**SPBC29A3.16 (Ribosome biogenesis regulatory protein homolog), Schizosaccharomyces pombe [O59678]**

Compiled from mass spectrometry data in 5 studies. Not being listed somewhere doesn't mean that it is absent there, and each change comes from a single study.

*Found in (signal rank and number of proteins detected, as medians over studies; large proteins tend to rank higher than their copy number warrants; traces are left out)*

cultured cells — #1200 of 2400 (3 studies, 1200 to 1600)

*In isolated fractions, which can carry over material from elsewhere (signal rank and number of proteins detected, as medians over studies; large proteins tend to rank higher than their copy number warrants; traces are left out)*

cultured cells, culture medium — #780 of 2800 (1 study)

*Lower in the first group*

fission yeast p41-nmt1:slp1 cells grown in EMM; thiamine (6 h, slp1 repression) vs 0 h: 1.6x (n=4)
Schizosaccharomyces pombe whole-cell lysates; phosphate-free medium for 4 h vs before starvation: 1.7x
Schizosaccharomyces pombe whole-cell lysates; phosphate-free medium for 8 h vs before starvation: 2.7x
Schizosaccharomyces pombe whole-cell lysates; phosphate-free medium for 12 h vs before starvation: 3x
Schizosaccharomyces pombe whole-cell lysates; phosphate-free medium for 24 h vs before starvation: 3.1x
culture medium of Schizosaccharomyces pombe cells grown in defined synthetic medium for 12 h; phosphate starvation for 12 h vs phosphate-replete medium: 4.2x (n=3)